== PSMB6 Proteasome subunit beta in Canis lupus ==

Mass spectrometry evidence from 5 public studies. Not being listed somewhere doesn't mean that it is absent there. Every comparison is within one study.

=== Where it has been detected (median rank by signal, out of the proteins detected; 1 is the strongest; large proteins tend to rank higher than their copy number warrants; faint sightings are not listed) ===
endothelial colony-forming cells [rank 920 of 7200 (1 study)]
SI-6 cells (Canis lupus familiaris with Influenza A virus) [rank 660 of 1300 (1 study)]
MDCK cells (Canis lupus familiaris with Influenza A virus) [rank 740 of 1300 (1 study)]

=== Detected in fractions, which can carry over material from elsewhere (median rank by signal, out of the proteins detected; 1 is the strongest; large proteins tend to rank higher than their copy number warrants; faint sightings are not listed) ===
dog uterine stromal cells, extracellular vesicles [rank 240 of 2200 (1 study)]
MDCK cells, extracellular vesicles [rank 180 of 780 (1 study)]

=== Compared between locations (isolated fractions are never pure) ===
SEC fraction 3 (EV-enriched) vs intact CSF — pooled cerebrospinal fluid from dogs — 16-fold higher (n=3)